## NCU03637, CAAX prenyl protease, Neurospora crassa [Q7RVV7]

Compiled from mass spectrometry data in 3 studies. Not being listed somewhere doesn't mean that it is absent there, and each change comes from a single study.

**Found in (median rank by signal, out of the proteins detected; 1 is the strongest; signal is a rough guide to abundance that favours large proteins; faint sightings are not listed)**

* cultured cells	rank 890 of 3200 (2 studies, 780 to 1000)
* mycelium	rank 1100 of 3600 (1 study)
* conidia	rank 1900 of 3600 (1 study)